Title: Rattus norvegicus Celf5 (CUGBP, Elav-like family member 5)

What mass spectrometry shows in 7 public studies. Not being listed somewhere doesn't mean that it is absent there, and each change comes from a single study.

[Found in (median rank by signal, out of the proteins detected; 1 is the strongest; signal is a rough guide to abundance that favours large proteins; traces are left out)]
  cortical neurons: #2300 of 4700 (1 study)
  PC12 cells: #2200 of 3600 (1 study)
  frontal cortex: #3900 of 6700 (1 study)
  hippocampus: #4400 of 8000 (3 studies, 3500 to 5100)
  INS-1E cells: #5500 of 10000 (1 study)

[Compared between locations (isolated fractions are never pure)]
  Rattus norvegicus INS-1E cells; cytoplasm vs total lysate: 1.6-fold lower (n=3)
  Rattus norvegicus INS-1E cells; nucleus vs total lysate: 1.7-fold higher (n=3)